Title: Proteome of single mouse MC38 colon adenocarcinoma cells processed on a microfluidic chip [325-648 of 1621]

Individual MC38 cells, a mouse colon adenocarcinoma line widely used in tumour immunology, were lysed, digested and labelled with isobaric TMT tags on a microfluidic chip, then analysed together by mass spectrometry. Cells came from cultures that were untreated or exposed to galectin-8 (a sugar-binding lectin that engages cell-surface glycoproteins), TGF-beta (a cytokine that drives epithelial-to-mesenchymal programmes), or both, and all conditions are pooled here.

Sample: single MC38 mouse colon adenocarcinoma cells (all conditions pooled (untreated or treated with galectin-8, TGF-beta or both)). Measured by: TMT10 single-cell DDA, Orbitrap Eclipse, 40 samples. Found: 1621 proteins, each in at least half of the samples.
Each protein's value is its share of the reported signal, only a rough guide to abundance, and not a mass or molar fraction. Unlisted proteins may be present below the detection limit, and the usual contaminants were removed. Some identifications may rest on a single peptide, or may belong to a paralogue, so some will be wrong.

rank	gene	accession	name	share (ppm)	seen_in
325	Hnrnpd	Q60668	Heterogeneous nuclear ribonucleoprotein D0	800	40/40
326	Adss2	P46664	Adenylosuccinate synthetase isozyme 2	800	40/40
327	Ppp2r1a	Q76MZ3	Serine/threonine-protein phosphatase 2A 65 kDa regulatory subunit A alpha isoform	790	40/40
328	S100a10	P08207	Protein S100-A10	790	40/40
329	Psmb7	P70195	Proteasome subunit beta type-7	780	40/40
330	Rpa1	Q8VEE4	Replication protein A 70 kDa DNA-binding subunit	780	40/40
331	Ddb1	Q3U1J4	DNA damage-binding protein 1	780	40/40
332	Top1	Q04750	DNA topoisomerase 1	780	40/40
333	Iap	P03975	IgE-binding protein	770	40/40
334	Aprt	P08030	Adenine phosphoribosyltransferase	770	40/40
335	Anxa3	O35639	Annexin A3	770	40/40
336	Psme1	P97371	Proteasome activator complex subunit 1	770	40/40
337	Sptan1	P16546	Spectrin alpha chain, non-erythrocytic 1	760	40/40
338	Fau	P62862	Ubiquitin-like FUBI-ribosomal protein eS30 fusion protein	750	40/40
339	Rps17	P63276	Small ribosomal subunit protein eS17	740	40/40
340	Myl6	Q60605	Myosin light polypeptide 6	740	40/40
341	Phb2	O35129	Prohibitin-2	740	40/40
342	Nono	Q99K48	Non-POU domain-containing octamer-binding protein	730	40/40
343	Rpl18	P35980	Large ribosomal subunit protein eL18	730	40/40
344	Rcc2	Q8BK67	Protein RCC2	730	40/40
345	Psmd3	P14685	26S proteasome non-ATPase regulatory subunit 3	730	40/40
346	Tagln2	Q9WVA4	Transgelin-2	720	40/40
347	Sf3a1	Q8K4Z5	Splicing factor 3A subunit 1	720	40/40
348	Uba2	Q9Z1F9	SUMO-activating enzyme subunit 2	720	40/40
349	Cdc42	P60766	Cell division control protein 42 homolog	710	40/40
350	Tln1	P26039	Talin-1	710	40/40
351	Pgam1	Q9DBJ1	Phosphoglycerate mutase 1	710	40/40
352	Usp5	P56399	Ubiquitin carboxyl-terminal hydrolase 5	700	40/40
353	Paics	Q9DCL9	Bifunctional phosphoribosylaminoimidazole carboxylase/phosphoribosylaminoimidazole succinocarboxamide synthetase	700	40/40
354	Rpl31	P62900	Large ribosomal subunit protein eL31	700	40/40
355	Eif3i	Q9QZD9	Eukaryotic translation initiation factor 3 subunit I	690	40/40
356	Rbm14	Q8C2Q3	RNA-binding protein 14	690	40/40
357	Septin2	P42208	Septin-2	690	40/40
358	Dbi	P31786	Acyl-CoA-binding protein	690	40/40
359	Abcf2	Q99LE6	ATP-binding cassette sub-family F member 2	690	40/40
360	Cap1	P40124	Adenylyl cyclase-associated protein 1	690	40/40
361	REFSEQ:XP_001252647	REFSEQ:XP_001252647	(Bos taurus) similar to endopin 2B	690	32/40
362	Banf1	O54962	Barrier-to-autointegration factor	690	40/40
363	Fubp1	Q91WJ8	Far upstream element-binding protein 1	680	40/40
364	Slc25a4	P48962	ADP/ATP translocase 1	680	40/40
365	Map1b	P14873	Microtubule-associated protein 1B	680	40/40
366	Tardbp	Q921F2	TAR DNA-binding protein 43	680	40/40
367	Aco2	Q99KI0	Aconitate hydratase, mitochondrial	670	40/40
368	Gsr	P47791	Glutathione reductase, mitochondrial	670	40/40
369	Clic1	Q9Z1Q5	Chloride intracellular channel protein 1	670	40/40
370	Epb41l2	O70318	Band 4.1-like protein 2	660	40/40
371	Prpf8	Q99PV0	Pre-mRNA-processing-splicing factor 8	660	40/40
372	Bzw1	Q9CQC6	eIF5-mimic protein 2	660	40/40
373	Copb1	Q9JIF7	Coatomer subunit beta	660	40/40
374	Abce1	P61222	ATP-binding cassette sub-family E member 1	650	40/40
375	Stmn1	P54227	Stathmin	650	40/40
376	Aldh2	P47738	Aldehyde dehydrogenase, mitochondrial	650	40/40
377	Rpn1	Q91YQ5	Dolichyl-diphosphooligosaccharide--protein glycosyltransferase subunit 1	650	40/40
378	Cttn	Q60598	Src substrate cortactin	650	40/40
379	Bsg	P18572	Basigin	640	40/40
380	Smc2	Q8CG48	Structural maintenance of chromosomes protein 2	640	40/40
381	Dnajc7	Q9QYI3	DnaJ homolog subfamily C member 7	640	40/40
382	Hint1	P70349	Adenosine 5'-monophosphoramidase HINT1	640	40/40
383	Srp14	P16254	Signal recognition particle 14 kDa protein	640	40/40
384	Rap1a	P62835	Ras-related protein Rap-1A	640	40/40
385	Nutf2	P61971	Nuclear transport factor 2	640	40/40
386	Hmgn5	Q9JL35	High mobility group nucleosome-binding domain-containing protein 5	640	40/40
387	Kif5b	Q61768	Kinesin-1 heavy chain	630	40/40
388	Tpp2	Q64514	Tripeptidyl-peptidase 2	630	40/40
389	Ckap5	A2AGT5	Cytoskeleton-associated protein 5	630	40/40
390	Vapa	Q9WV55	Vesicle-associated membrane protein-associated protein A	630	40/40
391	Tufm	Q8BFR5	Elongation factor Tu, mitochondrial	620	40/40
392	Srrt	Q99MR6	Serrate RNA effector molecule homolog	620	40/40
393	Srsf6	Q3TWW8	Serine/arginine-rich splicing factor 6	620	40/40
394	Atp5if1	O35143	ATPase inhibitor, mitochondrial	620	40/40
395	Rab11b	P46638	Ras-related protein Rab-11B	610	40/40
396	Rps5	P97461	Small ribosomal subunit protein uS7	610	40/40
397	Snrnp70	Q62376	U1 small nuclear ribonucleoprotein 70 kDa	610	40/40
398	Nme2	Q01768	Nucleoside diphosphate kinase B	610	40/40
399	Ppm1g	Q61074	Protein phosphatase 1G	610	40/40
400	Cdc37	Q61081	Hsp90 co-chaperone Cdc37	600	40/40
401	H1-0	P10922	Histone H1.0	600	40/40
402	Ddx39b	Q9Z1N5	Spliceosome RNA helicase Ddx39b	600	40/40
403	Khdrbs1	Q60749	KH domain-containing, RNA-binding, signal transduction-associated protein 1	600	40/40
404	Psat1	Q99K85	Phosphoserine aminotransferase	600	40/40
405	Puf60	Q3UEB3	Poly(U)-binding-splicing factor PUF60	600	40/40
406	Gcn1	E9PVA8	Stalled ribosome sensor GCN1	590	40/40
407	Lbr	Q3U9G9	Delta(14)-sterol reductase LBR	590	40/40
408	Umps	P13439	Uridine 5'-monophosphate synthase	590	40/40
409	Rps20	P60867	Small ribosomal subunit protein uS10	590	40/40
410	Atox1	O08997	Copper transport protein ATOX1	590	40/40
411	Nop56	Q9D6Z1	Nucleolar protein 56	590	32/40
412	Tcof1	O08784	Treacle protein	590	40/40
413	Lrrc59	Q922Q8	Leucine-rich repeat-containing protein 59	590	40/40
414	Ddx46	Q569Z5	Probable ATP-dependent RNA helicase DDX46	580	39/40
415	Ssr1	Q9CY50	Translocon-associated protein subunit alpha	580	40/40
416	Rpn2	Q9DBG6	Dolichyl-diphosphooligosaccharide--protein glycosyltransferase subunit 2	580	40/40
417	Mcm4	P49717	DNA replication licensing factor MCM4	580	40/40
418	Lrpprc	Q6PB66	Leucine-rich PPR motif-containing protein, mitochondrial	580	40/40
419	Sugt1	Q9CX34	Protein SGT1 homolog	580	40/40
420	Mcm6	P97311	DNA replication licensing factor MCM6	580	40/40
421	Ssrp1	Q08943	FACT complex subunit SSRP1	580	40/40
422	Rps12	P63323	Small ribosomal subunit protein eS12	570	40/40
423	Hnrnpl	Q8R081	Heterogeneous nuclear ribonucleoprotein L	570	40/40
424	Glrx3	Q9CQM9	Glutaredoxin-3	570	39/40
425	Ranbp2	Q9ERU9	E3 SUMO-protein ligase RanBP2	570	32/40
426	Ube2n	P61089	Ubiquitin-conjugating enzyme E2 N	570	40/40
427	Rps21	Q9CQR2	Small ribosomal subunit protein eS21	570	32/40
428	U2af2	P26369	Splicing factor U2AF 65 kDa subunit	570	40/40
429	Oat	P29758	Ornithine aminotransferase, mitochondrial	560	40/40
430	Ktn1	Q61595	Kinectin	560	40/40
431	Rsl1d1	Q8BVY0	Ribosomal L1 domain-containing protein 1	560	40/40
432	Rpl22	P67984	Large ribosomal subunit protein eL22	560	40/40
433	Snrnp200	Q6P4T2	U5 small nuclear ribonucleoprotein 200 kDa helicase	550	40/40
434	Dhfr	P00375	Dihydrofolate reductase	550	40/40
435	Rpl10a	P53026	Large ribosomal subunit protein uL1	550	40/40
436	Rps28	P62858	Small ribosomal subunit protein eS28	550	40/40
437	Marcks	P26645	Myristoylated alanine-rich C-kinase substrate	550	40/40
438	Idh2	P54071	Isocitrate dehydrogenase [NADP], mitochondrial	550	40/40
439	Pak2	Q8CIN4	Serine/threonine-protein kinase PAK 2	550	40/40
440	Psma4	Q9R1P0	Proteasome subunit alpha type-4	540	40/40
441	Papss1	Q60967	Bifunctional 3'-phosphoadenosine 5'-phosphosulfate synthase 1	540	32/40
442	Gclm	O09172	Glutamate--cysteine ligase regulatory subunit	540	40/40
443	Lap3	Q9CPY7	Cytosol aminopeptidase	540	40/40
444	Pls3	Q99K51	Plastin-3	540	40/40
445	Rab7a	P51150	Ras-related protein Rab-7a	540	40/40
446	Psmc4	P54775	26S proteasome regulatory subunit 6B	540	40/40
447	Cad	B2RQC6	Multifunctional protein CAD	540	40/40
448	Ddx39a	Q8VDW0	ATP-dependent RNA helicase DDX39A	530	40/40
449	Psmd11	Q8BG32	26S proteasome non-ATPase regulatory subunit 11	530	40/40
450	Mars1	Q68FL6	Methionine--tRNA ligase, cytoplasmic	530	40/40
451	Acat1	Q8QZT1	Acetyl-CoA acetyltransferase, mitochondrial	530	40/40
452	Rpl34	Q9D1R9	Large ribosomal subunit protein eL34	530	40/40
453	Septin7	O55131	Septin-7	530	40/40
454	Cpne1	Q8C166	Copine-1	530	40/40
455	Larp1	Q6ZQ58	La-related protein 1	520	40/40
456	G3bp1	P97855	Ras GTPase-activating protein-binding protein 1	510	40/40
457	Nmt1	O70310	Glycylpeptide N-tetradecanoyltransferase 1	510	40/40
458	Vcl	Q64727	Vinculin	510	40/40
459	Drg1	P32233	Developmentally-regulated GTP-binding protein 1	510	39/40
460	Calu	O35887	Calumenin	510	40/40
461	Atp5mc2	P56383	ATP synthase F(0) complex subunit C2, mitochondrial	510	40/40
462	Clic4	Q9QYB1	Chloride intracellular channel protein 4	510	40/40
463	Naa50	Q6PGB6	N-alpha-acetyltransferase 50	510	40/40
464	Casp3	P70677	Caspase-3	510	40/40
465	Sbds	P70122	Ribosome maturation protein SBDS	510	40/40
466	Adrm1	Q9JKV1	Proteasomal ubiquitin receptor ADRM1	500	40/40
467	Lsm6	P62313	U6 snRNA-associated Sm-like protein LSm6	500	40/40
468	Macroh2a1	Q9QZQ8	Core histone macro-H2A.1	500	40/40
469	Trnt1	Q8K1J6	CCA tRNA nucleotidyltransferase 1, mitochondrial	500	40/40
470	Nop2	Q922K7	28S rRNA (cytosine-C(5))-methyltransferase	500	40/40
471	Ybx1	P62960	Y-box-binding protein 1	500	40/40
472	Rtcb	Q99LF4	RNA-splicing ligase RtcB homolog	500	40/40
473	Sumo3	Q9Z172	Small ubiquitin-related modifier 3	490	32/40
474	Dynll1	P63168	Dynein light chain 1, cytoplasmic	490	40/40
475	Atp5pf	P97450	ATP synthase peripheral stalk subunit F6, mitochondrial	490	40/40
476	Atp1a1	Q8VDN2	Sodium/potassium-transporting ATPase subunit alpha-1	490	40/40
477	Prrc2c	Q3TLH4	Protein PRRC2C	490	40/40
478	Abcf1	Q6P542	ATP-binding cassette sub-family F member 1	490	40/40
479	Etfa	Q99LC5	Electron transfer flavoprotein subunit alpha, mitochondrial	480	40/40
480	Samhd1	Q60710	Deoxynucleoside triphosphate triphosphohydrolase SAMHD1	480	40/40
481	Psmd13	Q9WVJ2	26S proteasome non-ATPase regulatory subunit 13	480	40/40
482	Fh	P97807	Fumarate hydratase, mitochondrial	480	40/40
483	Tmed10	Q9D1D4	Transmembrane emp24 domain-containing protein 10	480	40/40
484	G6pdx	Q00612	Glucose-6-phosphate 1-dehydrogenase X	470	40/40
485	Acin1	Q9JIX8	Apoptotic chromatin condensation inducer in the nucleus	470	40/40
486	Grpel1	Q99LP6	GrpE protein homolog 1, mitochondrial	470	40/40
487	Psmb6	Q60692	Proteasome subunit beta type-6	470	40/40
488	Rangap1	P46061	Ran GTPase-activating protein 1	470	32/40
489	Mcm2	P97310	DNA replication licensing factor MCM2	470	40/40
490	Rbm17	Q8JZX4	Splicing factor 45	470	40/40
491	Rpl37a	P61514	Large ribosomal subunit protein eL43	470	40/40
492	Prmt1	Q9JIF0	Protein arginine N-methyltransferase 1	470	40/40
493	Chmp4b	Q9D8B3	Charged multivesicular body protein 4b	470	40/40
494	Copb2	O55029	Coatomer subunit beta'	460	40/40
495	Mthfd2	P18155	Bifunctional methylenetetrahydrofolate dehydrogenase/cyclohydrolase, mitochondrial	460	39/40
496	Dhx9	O70133	ATP-dependent RNA helicase A	460	40/40
497	Anp32a	O35381	Acidic leucine-rich nuclear phosphoprotein 32 family member A	460	32/40
498	Rrp12	Q6P5B0	RRP12-like protein	460	32/40
499	Nes	Q6P5H2	Nestin	460	40/40
500	Cyp51a1	Q8K0C4	Lanosterol 14-alpha demethylase	460	40/40
501	Pfas	Q5SUR0	Phosphoribosylformylglycinamidine synthase	460	40/40
502	Dstn	Q9R0P5	Destrin	450	40/40
503	Psma2	P49722	Proteasome subunit alpha type-2	450	40/40
504	Copa	Q8CIE6	Coatomer subunit alpha	450	40/40
505	Psme3	P61290	Proteasome activator complex subunit 3	450	40/40
506	Nqo1	Q64669	NAD(P)H dehydrogenase [quinone] 1	450	40/40
507	Naa15	Q80UM3	N-alpha-acetyltransferase 15, NatA auxiliary subunit	450	40/40
508	Dctn2	Q99KJ8	Dynactin subunit 2	450	40/40
509	Wars1	P32921	Tryptophan--tRNA ligase, cytoplasmic	450	40/40
510	Prdx4	O08807	Peroxiredoxin-4	450	24/40
511	Ddx19a	Q61655	ATP-dependent RNA helicase DDX19A	450	40/40
512	Psma3	O70435	Proteasome subunit alpha type-3	450	40/40
513	Prep	Q9QUR6	Prolyl endopeptidase	440	40/40
514	Tpm3	P21107	Tropomyosin alpha-3 chain	440	40/40
515	Ftsj3	Q9DBE9	pre-rRNA 2'-O-ribose RNA methyltransferase FTSJ3	440	40/40
516	Psma1	Q9R1P4	Proteasome subunit alpha type-1	440	40/40
517	Pdhb	Q9D051	Pyruvate dehydrogenase E1 component subunit beta, mitochondrial	440	40/40
518	Psmd7	P26516	26S proteasome non-ATPase regulatory subunit 7	440	40/40
519	Lamp2	P17047	Lysosome-associated membrane glycoprotein 2	440	40/40
520	Capza2	P47754	F-actin-capping protein subunit alpha-2	440	40/40
521	Serpinb6	Q60854	Serpin B6	440	40/40
522	Myl12b	Q3THE2	Myosin regulatory light chain 12B	430	40/40
523	Jpt2	Q6PGH2	Jupiter microtubule associated homolog 2	430	40/40
524	Mat2a	Q3THS6	S-adenosylmethionine synthase isoform type-2	430	40/40
525	Arpc5	Q9CPW4	Actin-related protein 2/3 complex subunit 5	430	40/40
526	Mthfd1l	Q3V3R1	Monofunctional C1-tetrahydrofolate synthase, mitochondrial	430	40/40
527	Srm	Q64674	Spermidine synthase	430	40/40
528	Cnn3	Q9DAW9	Calponin-3	430	40/40
529	Arcn1	Q5XJY5	Coatomer subunit delta	420	40/40
530	Ahcy	P50247	Adenosylhomocysteinase	420	40/40
531	Vdac3	Q60931	Non-selective voltage-gated ion channel VDAC3	420	40/40
532	Pgm1	Q9D0F9	Phosphoglucomutase-1	420	40/40
533	Ndufa4	Q62425	Cytochrome c oxidase subunit NDUFA4	420	40/40
534	Lig1	P37913	DNA ligase 1	420	40/40
535	Prkrip1	Q9CWV6	PRKR-interacting protein 1	420	40/40
536	Atp2a2	O55143	Sarcoplasmic/endoplasmic reticulum calcium ATPase 2	420	40/40
537	Psma6	Q9QUM9	Proteasome subunit alpha type-6	420	40/40
538	Snrpa1	P57784	U2 small nuclear ribonucleoprotein A'	410	40/40
539	Eno2	P17183	Gamma-enolase	410	32/40
540	Aldh9a1	Q9JLJ2	4-trimethylaminobutyraldehyde dehydrogenase	410	40/40
541	Sgta	Q8BJU0	Small glutamine-rich tetratricopeptide repeat-containing protein alpha	410	40/40
542	Sap18	O55128	Histone deacetylase complex subunit SAP18	410	40/40
543	Srsf5	O35326	Serine/arginine-rich splicing factor 5	410	40/40
544	Ipo5	Q8BKC5	Importin-5	410	40/40
545	Hars1	Q61035	Histidine--tRNA ligase, cytoplasmic	400	40/40
546	Lasp1	Q61792	LIM and SH3 domain protein 1	400	40/40
547	Chd4	Q6PDQ2	Chromodomain-helicase-DNA-binding protein 4	400	32/40
548	Sarnp	Q9D1J3	SAP domain-containing ribonucleoprotein	400	40/40
549	Snrpa	Q62189	U1 small nuclear ribonucleoprotein A	400	40/40
550	Safb	D3YXK2	Scaffold attachment factor B1	400	40/40
551	Uso1	Q9Z1Z0	General vesicular transport factor p115	400	40/40
552	Pfdn6	Q03958	Prefoldin subunit 6	400	40/40
553	Sub1	P11031	Activated RNA polymerase II transcriptional coactivator p15	400	40/40
554	Rpl13a	P19253	Large ribosomal subunit protein uL13	400	40/40
555	Slc25a3	Q8VEM8	Solute carrier family 25 member 3	390	40/40
556	Blvrb	Q923D2	Flavin reductase (NADPH)	390	40/40
557	Gsto1	O09131	Glutathione S-transferase omega-1	390	40/40
558	Ruvbl2	Q9WTM5	RuvB-like 2	390	40/40
559	Gng5	Q80SZ7	Guanine nucleotide-binding protein G(I)/G(S)/G(O) subunit gamma-5	390	40/40
560	Rac3	P60764	Ras-related C3 botulinum toxin substrate 3	390	40/40
561	Asns	Q61024	Asparagine synthetase [glutamine-hydrolyzing]	390	40/40
562	Snu13	Q9D0T1	NHP2-like protein 1	390	40/40
563	Psmd6	Q99JI4	26S proteasome non-ATPase regulatory subunit 6	390	40/40
564	Mlkl	Q9D2Y4	Mixed lineage kinase domain-like protein	390	32/40
565	Dek	Q7TNV0	Protein DEK	380	40/40
566	Blvra	Q9CY64	Biliverdin reductase A	380	32/40
567	Tpx2	A2APB8	Targeting protein for Xklp2	380	40/40
568	P4ha1	Q60715	Prolyl 4-hydroxylase subunit alpha-1	380	40/40
569	Psmd4	O35226	26S proteasome non-ATPase regulatory subunit 4	380	40/40
570	Rbmx	Q9WV02	RNA-binding motif protein, X chromosome	380	40/40
571	Septin11	Q8C1B7	Septin-11	380	39/40
572	Ppp4r2	Q0VGB7	Serine/threonine-protein phosphatase 4 regulatory subunit 2	380	32/40
573	Dync1i2	O88487	Cytoplasmic dynein 1 intermediate chain 2	380	40/40
574	Eif4g2	Q62448	Eukaryotic translation initiation factor 4 gamma 2	380	40/40
575	Smarca5	Q91ZW3	SWI/SNF-related matrix-associated actin-dependent regulator of chromatin subfamily A member 5	380	40/40
576	Ube2m	P61082	NEDD8-conjugating enzyme Ubc12	370	40/40
577	Mtrex	Q9CZU3	Exosome RNA helicase MTR4	370	40/40
578	Mtdh	Q80WJ7	Protein LYRIC	370	40/40
579	Mapk1	P63085	Mitogen-activated protein kinase 1	370	40/40
580	Ehd1	Q9WVK4	EH domain-containing protein 1	370	40/40
581	Atp5pb	Q9CQQ7	ATP synthase peripheral stalk subunit b, mitochondrial	370	40/40
582	Coro1c	Q9WUM4	Coronin-1C	370	40/40
583	Dld	O08749	Dihydrolipoyl dehydrogenase, mitochondrial	370	40/40
584	Ampd2	Q9DBT5	AMP deaminase 2	370	40/40
585	Rabgap1	A2AWA9	Rab GTPase-activating protein 1	370	24/40
586	Psmc5	P62196	26S proteasome regulatory subunit 8	370	40/40
587	Pcnp	Q6P8I4	PEST proteolytic signal-containing nuclear protein	360	32/40
588	Larp7	Q05CL8	La-related protein 7	360	32/40
589	Psmd12	Q9D8W5	26S proteasome non-ATPase regulatory subunit 12	360	40/40
590	Luc7l3	Q5SUF2	Luc7-like protein 3	360	40/40
591	Xpo1	Q6P5F9	Exportin-1	360	40/40
592	Ezr	P26040	Ezrin	360	40/40
593	Lsm7	Q9CQQ8	U6 snRNA-associated Sm-like protein LSm7	360	40/40
594	Atp6v1a	P50516	V-type proton ATPase catalytic subunit A	360	40/40
595	REFSEQ:XP_585019	REFSEQ:XP_585019	(Bos taurus) similar to afamin	360	24/40
596	Ncam1	P13595	Neural cell adhesion molecule 1	360	32/40
597	Anp32e	P97822	Acidic leucine-rich nuclear phosphoprotein 32 family member E	360	40/40
598	Nup93	Q8BJ71	Nuclear pore complex protein Nup93	360	40/40
599	Sec31a	Q3UPL0	Protein transport protein Sec31A	360	40/40
600	Rpl14	Q9CR57	Large ribosomal subunit protein eL14	350	40/40
601	Ftl1	P29391	Ferritin light chain 1	350	40/40
602	Tcea1	P10711	Transcription elongation factor A protein 1	350	40/40
603	Mydgf	Q9CPT4	Myeloid-derived growth factor	350	40/40
604	Pygb	Q8CI94	Glycogen phosphorylase, brain form	350	40/40
605	Pdxdc1	Q99K01	Pyridoxal-dependent decarboxylase domain-containing protein 1	350	40/40
606	Ykt6	Q9CQW1	Synaptobrevin homolog YKT6	350	40/40
607	Otud4	B2RRE7	OTU domain-containing protein 4	350	24/40
608	Cand1	Q6ZQ38	Cullin-associated NEDD8-dissociated protein 1	350	39/40
609	Nop58	Q6DFW4	Nucleolar protein 58	350	31/40
610	Qdpr	Q8BVI4	Dihydropteridine reductase	340	40/40
611	Mrpl12	Q9DB15	Large ribosomal subunit protein bL12m	340	40/40
612	Ckap4	Q8BMK4	Cytoskeleton-associated protein 4	340	40/40
613	Txnrd1	Q9JMH6	Thioredoxin reductase 1, cytoplasmic	340	40/40
614	Sf3b2	Q3UJB0	Splicing factor 3B subunit 2	340	39/40
615	Rps26	P62855	Small ribosomal subunit protein eS26	340	40/40
616	Nploc4	P60670	Nuclear protein localization protein 4 homolog	330	40/40
617	Thrap3	Q569Z6	Thyroid hormone receptor-associated protein 3	330	40/40
618	Atp5f1d	Q9D3D9	ATP synthase F(1) complex subunit delta, mitochondrial	330	40/40
619	Prpf40a	Q9R1C7	Pre-mRNA-processing factor 40 homolog A	330	40/40
620	Pcbp2	Q61990	Poly(rC)-binding protein 2	330	40/40
621	Srsf2	Q62093	Serine/arginine-rich splicing factor 2	330	40/40
622	Ahsa1	Q8BK64	Activator of 90 kDa heat shock protein ATPase homolog 1	330	40/40
623	Mta2	Q9R190	Metastasis-associated protein MTA2	330	39/40
624	Capza1	P47753	F-actin-capping protein subunit alpha-1	330	32/40
625	Nomo1	Q6GQT9	BOS complex subunit NOMO1	330	40/40
626	Thop1	Q8C1A5	Thimet oligopeptidase	330	40/40
627	Dhx15	O35286	ATP-dependent RNA helicase DHX15	330	40/40
628	Flii	Q9JJ28	Protein flightless-1 homolog	330	40/40
629	Hmgn1	P18608	Non-histone chromosomal protein HMG-14	330	40/40
630	Sod2	P09671	Superoxide dismutase [Mn], mitochondrial	330	40/40
631	Atp5pd	Q9DCX2	ATP synthase peripheral stalk subunit d, mitochondrial	320	40/40
632	Larp4	Q8BWW4	La-related protein 4	320	39/40
633	Dnajb1	Q9QYJ3	DnaJ homolog subfamily B member 1	320	40/40
634	Hmgcs1	Q8JZK9	Hydroxymethylglutaryl-CoA synthase, cytoplasmic	320	32/40
635	Usp14	Q9JMA1	Ubiquitin carboxyl-terminal hydrolase 14	320	40/40
636	Uggt1	Q6P5E4	UDP-glucose:glycoprotein glucosyltransferase 1	320	40/40
637	Skp1	Q9WTX5	S-phase kinase-associated protein 1	320	40/40
638	Tomm70	Q9CZW5	Mitochondrial import receptor subunit TOM70	320	32/40
639	Atp6v1e1	P50518	V-type proton ATPase subunit E 1	320	40/40
640	Lrrfip1	Q3UZ39	Leucine-rich repeat flightless-interacting protein 1	310	40/40
641	Nsun2	Q1HFZ0	RNA cytosine C(5)-methyltransferase NSUN2	310	40/40
642	Rplp1	P47955	Large ribosomal subunit protein P1	310	40/40
643	Fkbp3	Q62446	Peptidyl-prolyl cis-trans isomerase FKBP3	310	40/40
644	Ltn1	Q6A009	E3 ubiquitin-protein ligase listerin	310	32/40
645	Tcerg1	Q8CGF7	Transcription elongation regulator 1	310	32/40
646	Rpl19	P84099	Large ribosomal subunit protein eL19	310	40/40
647	Glud1	P26443	Glutamate dehydrogenase 1, mitochondrial	310	32/40
648	Gmfb	Q9CQI3	Glia maturation factor beta	310	40/40